Oryza sativa DNA-binding protein-related-like (Os01g0754100)

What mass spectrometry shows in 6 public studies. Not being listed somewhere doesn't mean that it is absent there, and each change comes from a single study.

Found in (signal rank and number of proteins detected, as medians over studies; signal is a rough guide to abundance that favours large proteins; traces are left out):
  cultured cells | #820 of 1900 (1 study)
  shoot (Oryza sativa with Rhizoctonia solani) | #1700 of 4300 (1 study)
  shoot | #1700 of 4300 (1 study)
  leaf | #2300 of 7500 (3 studies, 2000 to 3400)
  seedling | #2700 of 4200 (1 study)

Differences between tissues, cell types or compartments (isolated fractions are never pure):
  Oryza sativa; seed vs leaf: 2-fold lower (n=3)